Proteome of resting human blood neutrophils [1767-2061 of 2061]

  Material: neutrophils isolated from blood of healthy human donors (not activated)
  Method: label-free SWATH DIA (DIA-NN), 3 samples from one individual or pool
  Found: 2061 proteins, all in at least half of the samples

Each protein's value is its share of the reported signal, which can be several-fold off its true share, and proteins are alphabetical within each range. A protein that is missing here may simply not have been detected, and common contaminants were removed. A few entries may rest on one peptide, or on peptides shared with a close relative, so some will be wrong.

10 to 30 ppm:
Gene name	Name
AGO1	Protein argonaute-1
ARHGAP27	Rho GTPase-activating protein 27
ASL	Argininosuccinate lyase
CEBPB	CCAAT/enhancer-binding protein beta
CHCHD3	MICOS complex subunit MIC19
CKAP4	Cytoskeleton-associated protein 4
CST7	Cystatin-F
DDOST	Dolichyl-diphosphooligosaccharide--protein glycosyltransferase 48 kDa subunit
DEK	Protein DEK
EIF4A2	Eukaryotic initiation factor 4A-II
ETF1	Eukaryotic peptide chain release factor subunit 1
GC	Vitamin D-binding protein
GCLM	Glutamate--cysteine ligase regulatory subunit
GNAI3	Guanine nucleotide-binding protein G(i) subunit alpha-3
IFT27	Intraflagellar transport protein 27 homolog
KPNA1	Importin subunit alpha-5
LPCAT2	Lysophosphatidylcholine acyltransferase 2
NUDCD2	NudC domain-containing protein 2
PCBP3/PCBP1/PCBP2	Poly(rC)-binding protein 3
PIK3CD	Phosphatidylinositol 4,5-bisphosphate 3-kinase catalytic subunit delta isoform
PITPNB	Phosphatidylinositol transfer protein beta isoform
PRMT5	Protein arginine N-methyltransferase 5
RAB3GAP1	Rab3 GTPase-activating protein catalytic subunit
RAD23A/RAD23B	UV excision repair protein RAD23 homolog A
RAVER1	Ribonucleoprotein PTB-binding 1
RBCK1	RanBP-type and C3HC4-type zinc finger-containing protein 1
RPS19	Small ribosomal subunit protein eS19
RPS4X	Small ribosomal subunit protein eS4, X isoform
SCARB2	Lysosome membrane protein 2
SPAG9	C-Jun-amino-terminal kinase-interacting protein 4
SSB	Lupus La protein
TCEA1	Transcription elongation factor A protein 1

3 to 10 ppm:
Gene	Protein
AAK1	AP2-associated protein kinase 1
ACAD8	Isobutyryl-CoA dehydrogenase, mitochondrial
ACOT11	Acyl-coenzyme A thioesterase 11
ACOX3	Peroxisomal acyl-coenzyme A oxidase 3
AFG3L2	Mitochondrial inner membrane m-AAA protease component AFG3L2
AGPAT1	1-acyl-sn-glycerol-3-phosphate acyltransferase alpha
AHSG	Alpha-2-HS-glycoprotein
ANP32E	Acidic leucine-rich nuclear phosphoprotein 32 family member E
AOAH	Acyloxyacyl hydrolase
AP1M1	AP-1 complex subunit mu-1
APCS	Serum amyloid P-component
API5	Apoptosis inhibitor 5
ARFGEF1	Brefeldin A-inhibited guanine nucleotide-exchange protein 1
ARHGAP18	Rho GTPase-activating protein 18
ARL1	ADP-ribosylation factor-like protein 1
ARPC5L	Actin-related protein 2/3 complex subunit 5-like protein
ARR3	Arrestin-C
ASF1B/ASF1A	Histone chaperone ASF1B
ATM	Serine-protein kinase ATM
ATP11A/ATP11B	Phospholipid-transporting ATPase IH
ATP13A1	Endoplasmic reticulum transmembrane helix translocase
ATP6V0A1	V-type proton ATPase 116 kDa subunit a 1
ATXN2L	Ataxin-2-like protein
B4GALT1	Beta-1,4-galactosyltransferase 1
BCLAF1	Bcl-2-associated transcription factor 1
BORCS5	BLOC-1-related complex subunit 5
BTF3L4	Transcription factor BTF3 homolog 4
CARD8	Caspase recruitment domain-containing protein 8
CBR3/CBR1	Carbonyl reductase [NADPH] 3
CBX5	Chromobox protein homolog 5
CD48	CD48 antigen
CEMIP2	Cell surface hyaluronidase CEMIP2
CENPC	Centromere protein C
CHCHD2	Coiled-coil-helix-coiled-coil-helix domain-containing protein 2
CHCHD4	Mitochondrial intermembrane space import and assembly protein 40
CHP1	Calcineurin B homologous protein 1
CLIC4	Chloride intracellular channel protein 4
CNK3/IPCEF1/IPCEF1	CNK3/IPCEF1 fusion protein
COMMD3	COMM domain-containing protein 3
COMMD4	COMM domain-containing protein 4
COMMD9	COMM domain-containing protein 9
COPS3	COP9 signalosome complex subunit 3
COPS8	COP9 signalosome complex subunit 8
CPOX	Oxygen-dependent coproporphyrinogen-III oxidase, mitochondrial
CPQ	Carboxypeptidase Q
CPSF1	Cleavage and polyadenylation specificity factor subunit 1
CSDE1	Cold shock domain-containing protein E1
CSTF2	Cleavage stimulation factor subunit 2
CUL4A	Cullin-4A
CYB5R4	Cytochrome b5 reductase 4
DAPK2	Death-associated protein kinase 2
DCTN6	Dynactin subunit 6
DDAH1	N(G),N(G)-dimethylarginine dimethylaminohydrolase 1
DDI2	Protein DDI1 homolog 2
DDX42	ATP-dependent RNA helicase DDX42
DDX46	Probable ATP-dependent RNA helicase DDX46
DIABLO	Diablo IAP-binding mitochondrial protein
DPF2	Zinc finger protein ubi-d4
DSTN	Destrin
DTD1	D-aminoacyl-tRNA deacylase 1
EEA1	Early endosome antigen 1
EFL1	Elongation factor-like GTPase 1
EFTUD2	116 kDa U5 small nuclear ribonucleoprotein component
EGFR	Epidermal growth factor receptor
EIF2A	Eukaryotic translation initiation factor 2A
EIF3H	Eukaryotic translation initiation factor 3 subunit H
EIF4E	Eukaryotic translation initiation factor 4E
ELAVL1	ELAV-like protein 1
EMC2	ER membrane protein complex subunit 2
EXOC6	Exocyst complex component 6
EXOSC7	Exosome complex component RRP42
FAAH	Fatty-acid amide hydrolase 1
FAHD1	Oxaloacetate tautomerase FAHD1, mitochondrial
FARSA	Phenylalanine--tRNA ligase alpha subunit
FARSB	Phenylalanine--tRNA ligase beta subunit
FBXO6	F-box only protein 6
FCHO1	F-BAR domain only protein 1
FGG	Fibrinogen gamma chain
FKBP3	Peptidyl-prolyl cis-trans isomerase FKBP3
FKBP4	Peptidyl-prolyl cis-trans isomerase FKBP4
FRG1	Protein FRG1
FSCN1	Fascin
FUBP3	Far upstream element-binding protein 3
FUS	RNA-binding protein FUS
GAR1	H/ACA ribonucleoprotein complex subunit 1
GATAD2A	Transcriptional repressor p66-alpha
GCLC	Glutamate--cysteine ligase catalytic subunit
GDE1	Glycerophosphodiester phosphodiesterase 1
GFPT1	Glutamine--fructose-6-phosphate aminotransferase [isomerizing] 1
GLB1	Beta-galactosidase
GLTP	Glycolipid transfer protein
GMFB	Glia maturation factor beta
GNB4	Guanine nucleotide-binding protein subunit beta-4
GRK6	G protein-coupled receptor kinase 6
GSTK1	Glutathione S-transferase kappa 1
GSTM1	Glutathione S-transferase Mu 1
GSTM2/GSTM4	Glutathione S-transferase Mu 2
GSTM4	Glutathione S-transferase Mu 4
GTF2A2	Transcription initiation factor IIA subunit 2
HIBADH	3-hydroxyisobutyrate dehydrogenase, mitochondrial
HINT2	Adenosine 5'-monophosphoramidase HINT2
HPCAL1	Hippocalcin-like protein 1
HPX	Hemopexin
HTRA2	Serine protease HTRA2, mitochondrial
ICAM1	Intercellular adhesion molecule 1
IGBP1	Immunoglobulin-binding protein 1
IGHV3-7	Immunoglobulin heavy variable 3-7
IGKV3-7/IGKV3D-7/IGKV3-15	Probable non-functional immunoglobulin kappa variable 3-7
IGKV3D-20/IGKV3-20	Immunoglobulin kappa variable 3D-20
IMPA2	Inositol monophosphatase 2
INPP4A	Inositol polyphosphate-4-phosphatase type I A
IPO5	Importin-5
IRAG2	Inositol 1,4,5-triphosphate receptor associated 2
IST1	IST1 homolog
ITIH4	Inter-alpha-trypsin inhibitor heavy chain H4
ITPR2/ITPR1	Inositol 1,4,5-trisphosphate-gated calcium channel ITPR2
IWS1	Protein IWS1 homolog
KBTBD11	Kelch repeat and BTB domain-containing protein 11
LMAN1	Protein ERGIC-53
LMTK2	Serine/threonine-protein kinase LMTK2
LRPPRC	Leucine-rich PPR motif-containing protein, mitochondrial
LRRC47	Leucine-rich repeat-containing protein 47
MAD1L1	Mitotic spindle assembly checkpoint protein MAD1
MAFG	Transcription factor MafG
MAPKAPK3	MAP kinase-activated protein kinase 3
MCMBP	Mini-chromosome maintenance complex-binding protein
MMP25	Matrix metalloproteinase-25
MRI1	Methylthioribose-1-phosphate isomerase
MT-ATP6	ATP synthase F(0) complex subunit a
MT-ND4	NADH-ubiquinone oxidoreductase chain 4
MT-ND5	NADH-ubiquinone oxidoreductase chain 5
MTREX	Exosome RNA helicase MTR4
MYH7B/MYH3/MYH9/…	Myosin-7B
MYO1E	Unconventional myosin-Ie
N4BP1	NEDD4-binding protein 1
NDUFA10	NADH dehydrogenase [ubiquinone] 1 alpha subcomplex subunit 10, mitochondrial
NDUFA12	NADH dehydrogenase [ubiquinone] 1 alpha subcomplex subunit 12
NDUFA2	NADH dehydrogenase [ubiquinone] 1 alpha subcomplex subunit 2
NDUFA8	NADH dehydrogenase [ubiquinone] 1 alpha subcomplex subunit 8
NDUFB10	NADH dehydrogenase [ubiquinone] 1 beta subcomplex subunit 10
NDUFV1	NADH dehydrogenase [ubiquinone] flavoprotein 1, mitochondrial
NEK9	Serine/threonine-protein kinase Nek9
NHSL2	NHS-like protein 2
NIPSNAP1	Protein NipSnap homolog 1
NIPSNAP2	Protein NipSnap homolog 2
NLRX1	NLR family member X1
NPEPL1	Probable aminopeptidase NPEPL1
NRDC	Nardilysin
NT5DC1	5'-nucleotidase domain-containing protein 1
NUDT16/NUDT16L1	U8 snoRNA-decapping enzyme
NUDT19	Acyl-coenzyme A diphosphatase NUDT19
NUDT2	Bis(5'-nucleosyl)-tetraphosphatase [asymmetrical]
NUP133	Nuclear pore complex protein Nup133
NUP205	Nuclear pore complex protein Nup205
NUP37	Nucleoporin Nup37
NUP98	Nuclear pore complex protein Nup98-Nup96
OSTM1	Osteopetrosis-associated transmembrane protein 1
P2RX4	P2X purinoceptor 4
PAAF1	Proteasomal ATPase-associated factor 1
PABPC1L	Polyadenylate-binding protein 1-like
PAPSS1	Bifunctional 3'-phosphoadenosine 5'-phosphosulfate synthase 1
PCYT2	Ethanolamine-phosphate cytidylyltransferase
PDXP	Chronophin
PFAS	Phosphoribosylformylglycinamidine synthase
PFKFB2/PFKFB4	6-phosphofructo-2-kinase/fructose-2,6-bisphosphatase 2
PLBD2	Putative phospholipase B-like 2
PLD1	Phospholipase D1
PLEKHA2	Pleckstrin homology domain-containing family A member 2
PLRG1	Pleiotropic regulator 1
POLR2A	DNA-directed RNA polymerase II subunit RPB1
POLR2C	DNA-directed RNA polymerase II subunit RPB3
POLR2L	DNA-directed RNA polymerases I, II, and III subunit RPABC5
PPIL1	Peptidyl-prolyl cis-trans isomerase-like 1
PRRC1	Protein PRRC1
PRRC2C	Protein PRRC2C
PSMB5	Proteasome subunit beta type-5
PSMD12	26S proteasome non-ATPase regulatory subunit 12
PSPC1	Paraspeckle component 1
PTEN	Phosphatidylinositol 3,4,5-trisphosphate 3-phosphatase and dual-specificity protein phosphatase PTEN
PTER	N-acetyltaurine hydrolase
RAB33A/RAB33B	Ras-related protein Rab-33A
RAB3A	Ras-related protein Rab-3A
RASA2	Ras GTPase-activating protein 2
RBBP5	Retinoblastoma-binding protein 5
RBKS	Ribokinase
RBM12	RNA-binding protein 12
REPS2/REPS1	RalBP1-associated Eps domain-containing protein 2
RNF114	E3 ubiquitin-protein ligase RNF114
RNF40	E3 ubiquitin-protein ligase BRE1B
RPL19	Large ribosomal subunit protein eL19
RPL23	Large ribosomal subunit protein uL14
RPL27	Large ribosomal subunit protein eL27
RPL29	Large ribosomal subunit protein eL29
RPL30	Large ribosomal subunit protein eL30
RPL5	Large ribosomal subunit protein uL18
RTF1	RNA polymerase-associated protein RTF1 homolog
RUVBL2	RuvB-like 2
S100A12	Protein S100-A12
SAFB2/SAFB	Scaffold attachment factor B2
SCCPDH	Saccharopine dehydrogenase-like oxidoreductase
SDF2	Stromal cell-derived factor 2
SEC24D	Protein transport protein Sec24D
SELENOF	Selenoprotein F
SETD2	Histone-lysine N-methyltransferase SETD2
SGTA	Small glutamine-rich tetratricopeptide repeat-containing protein alpha
SIDT2	SID1 transmembrane family member 2
SIRT2	NAD-dependent protein deacetylase sirtuin-2
SLC3A2	Amino acid transporter heavy chain SLC3A2
SMARCB1	SWI/SNF-related matrix-associated actin-dependent regulator of chromatin subfamily B member 1
SMARCC2	SWI/SNF complex subunit SMARCC2
SMU1	WD40 repeat-containing protein SMU1
SPG21	Maspardin
SPTLC1	Serine palmitoyltransferase 1
STK17B	Serine/threonine-protein kinase 17B
SUPT5H	Transcription elongation factor SPT5
SWAP70	Switch-associated protein 70
SYNRG	Synergin gamma
SYVN1	E3 ubiquitin-protein ligase synoviolin
TARDBP	TAR DNA-binding protein 43
TBC1D13	TBC1 domain family member 13
TBC1D15	TBC1 domain family member 15
TBC1D23	TBC1 domain family member 23
TBK1	Serine/threonine-protein kinase TBK1
TECR	Very-long-chain enoyl-CoA reductase
TGOLN2	Trans-Golgi network integral membrane protein 2
TIMM10	Mitochondrial import inner membrane translocase subunit Tim10
TIMM13	Mitochondrial import inner membrane translocase subunit Tim13
TIMM8A	Mitochondrial import inner membrane translocase subunit Tim8 A
TIMP1	Metalloproteinase inhibitor 1
TMA7	Translation machinery-associated protein 7
TMEM154	Transmembrane protein 154
TNIP1	TNFAIP3-interacting protein 1
TNPO3	Transportin-3
TRA2B/TRA2A	Transformer-2 protein homolog beta
TRIM28	Transcription intermediary factor 1-beta
TRIM56	E3 ubiquitin-protein ligase TRIM56
TTC38	Tetratricopeptide repeat protein 38
TTLL12	Tubulin--tyrosine ligase-like protein 12
TXNRD2	Thioredoxin reductase 2, mitochondrial
UBA2	SUMO-activating enzyme subunit 2
UBE2D1/UBE2D3/UBE2D2/…	Ubiquitin-conjugating enzyme E2 D1
UBE2D3/UBE2D2	Ubiquitin-conjugating enzyme E2 D3
UPP1	Uridine phosphorylase 1
UQCRC2	Cytochrome b-c1 complex subunit 2, mitochondrial
UROD	Uroporphyrinogen decarboxylase
USP24	Ubiquitin carboxyl-terminal hydrolase 24
VAPB/VAPA	Vesicle-associated membrane protein-associated protein B/C
VBP1	Prefoldin subunit 3
VIPAS39	Spermatogenesis-defective protein 39 homolog
WDR11	WD repeat-containing protein 11
WDR33	pre-mRNA 3' end processing protein WDR33
WIPI2	WD repeat domain phosphoinositide-interacting protein 2
XRN2	5'-3' exoribonuclease 2
ZNF512	Zinc finger protein 512

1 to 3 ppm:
Symbol	Name
ARL3	ADP-ribosylation factor-like protein 3
CNOT10	CCR4-NOT transcription complex subunit 10
DIP2B	Disco-interacting protein 2 homolog B
FLYWCH2	FLYWCH family member 2
GNAZ/GNAQ/GNA13	Guanine nucleotide-binding protein G(z) subunit alpha
NAP1L1	Nucleosome assembly protein 1-like 1
NCK2	Cytoplasmic protein NCK2
NHLRC3	NHL repeat-containing protein 3
PUDP	Pseudouridine-5'-phosphatase